**N-acetylglucosamine-6-phosphate deacetylase (AMDHD2) in Gallus gallus [F1P5J8]**

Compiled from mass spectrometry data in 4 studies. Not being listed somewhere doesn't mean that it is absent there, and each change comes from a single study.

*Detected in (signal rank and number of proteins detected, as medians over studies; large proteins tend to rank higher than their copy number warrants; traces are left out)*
midbrain | #2300 of 5800 (1 study)
chondrogenic micromass culture | #3500 of 5900 (1 study)
bursa of Fabricius (Gallus gallus with Reticuloendotheliosis virus) | #3500 of 5600 (1 study)
brain | #3900 of 6300 (1 study)

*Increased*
day 15 vs day 1 of chondrogenic culture [chondrogenic micromass cultures from chicken embryonic limb bud chondroprogenitor cells]: 1.5x (n=3)
day 6 vs day 1 of chondrogenic culture [chondrogenic micromass cultures from chicken embryonic limb bud chondroprogenitor cells]: 2.1x (n=3)